Title: Trip12, E3 ubiquitin-protein ligase TRIP12, Rattus norvegicus

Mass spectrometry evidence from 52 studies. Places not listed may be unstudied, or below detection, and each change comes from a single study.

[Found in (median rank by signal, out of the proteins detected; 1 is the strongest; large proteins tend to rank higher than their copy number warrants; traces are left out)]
  R28 cells — #520 of 4200 (1 study)
  heart primordium — #790 of 7200 (1 study)
  neurointermediate lobe of pituitary — #800 of 7400 (2 studies, 720 to 880)
  primitive heart tube — #810 of 7100 (1 study)
  spermatids — #650 of 4200 (1 study)
  spermatocytes — #800 of 4300 (1 study)
  RCS cells — #780 of 3400 (1 study)
  heart ventricle — #680 of 2100 (1 study)
  Sertoli cells — #1100 of 4400 (1 study)
  thymus — #1000 of 3800 (1 study)
  cardiomyocyte-neuron co-culture — #870 of 2500 (1 study)
  astrocytes — #1200 of 3700 (1 study)
  INS-1 832/13 cells — #1100 of 3200 (1 study)
  INS-1 cells — #1500 of 5000 (1 study)
  C6 cells — #800 of 1300 (1 study)
  cortical neurons — #1700 of 4700 (1 study)
  cardiomyocytes — #1700 of 4200 (2 studies, 1500 to 1800)
  NR8383 cells — #1600 of 3700 (2 studies, 890 to 2300)
  liver — #1700 of 3700 (7 studies, 1200 to 3200)
  testis — #1500 of 3000 (4 studies, 1300 to 1900)
  prostate — #1800 of 3900 (1 study)
  frontal cortex — #2500 of 6700 (1 study)
  oligodendrocyte precursor cells — #1800 of 3400 (1 study)
  INS-1E cells — #3200 of 10000 (1 study)
  ovary — #1600 of 2400 (1 study)
  PC12 cells — #2000 of 3600 (1 study)
  kidney — #2900 of 7600 (2 studies, 2400 to 3300)
  spleen — #1700 of 2600 (1 study)
  cardiac fibroblasts — #1800 of 2800 (1 study)
  spinal cord — #2800 of 6200 (3 studies, 2700 to 3300)
  cultured neuronal cells — #2800 of 6300 (1 study)
  hippocampus — #3200 of 8000 (3 studies, 2400 to 4900)
  left atrium — #2700 of 5600 (1 study)
  lateral septum — #2300 of 3800 (1 study)
  heart — #3000 of 6500 (2 studies, 2000 to 4000)
  right ventricle — #2800 of 5300 (1 study)
  right atrium — #2900 of 5700 (1 study)
  left ventricle — #3100 of 5400 (1 study)
  glomerulus — #3600 of 6200 (1 study)
  kidney tubules — #3800 of 5900 (1 study)
  bone marrow mesenchymal stromal cells — #4400 of 7300 (1 study)

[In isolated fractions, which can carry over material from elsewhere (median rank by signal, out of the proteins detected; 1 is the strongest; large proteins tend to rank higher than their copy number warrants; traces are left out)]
  L6 myoblasts, membranes — #240 of 6200 (1 study)
  spermatids, manchette — #400 of 1700 (1 study)
  INS-1E cells, membranes — #1800 of 9300 (1 study)
  INS-1E cells, nucleus — #2200 of 9300 (1 study)

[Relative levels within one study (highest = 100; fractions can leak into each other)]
  testis 100, kidney 26, lung 24, skeletal muscle 19
  fractions of INS-1E cells: membranes 100, nucleus 84, whole 47, cytoplasm 18

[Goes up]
  ATG5 knockout vs wild type [rat PC12 cells (total cell lysate)]: 1.6-fold (n=3)

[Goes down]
  7-day myotubes vs undifferentiated myoblasts [membrane-enriched fraction of rat L6 myoblast cell line differentiated into myotubes]: 1.3-fold (n=3)
  cryoapplication spinal cord injury site vs intact (15 h) [spinal cord of adult Sprague-Dawley rats]: 1.6-fold (n=2)

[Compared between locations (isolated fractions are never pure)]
  cytoplasm vs total lysate [Rattus norvegicus INS-1E cells]: 3.6-fold lower (n=3)
  membrane fraction vs total lysate [Rattus norvegicus INS-1E cells]: 1.7-fold higher (n=3)
  nucleus vs total lysate [Rattus norvegicus INS-1E cells]: 1.7-fold higher (n=3)
  testis vs liver, both fresh frozen [Rattus norvegicus]: 3.7-fold higher (n=4)
  testis vs kidney [Rattus norvegicus]: 4-fold higher (n=4)

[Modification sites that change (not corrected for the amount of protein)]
  S1020 phosphorylation (F1LP64): DNP vs untreated [differentiated rat L6 myotubes]: 2.9-fold lower (n=4)
  S1020 phosphorylation (F1LP64): aripiprazole vs untreated [differentiated rat L6 myotubes]: 3.8-fold lower (n=4)
  S1069 phosphorylation (F1LP64): hyperosmotic stress vs untreated [differentiated rat L6 myotubes]: 3.2-fold higher (n=3)